Transforming growth factor beta receptor type 3 (TGFBR3), Sus scrofa [P35054]

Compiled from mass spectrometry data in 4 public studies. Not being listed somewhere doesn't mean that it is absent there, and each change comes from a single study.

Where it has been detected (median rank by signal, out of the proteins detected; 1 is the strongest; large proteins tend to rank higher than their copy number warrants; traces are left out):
• cerebrospinal fluid  no. 240 of 740 (1 study)
• blood plasma  no. 640 of 1000 (1 study)
• granulosa cells  no. 2300 of 3700 (2 studies, 2100 to 2500)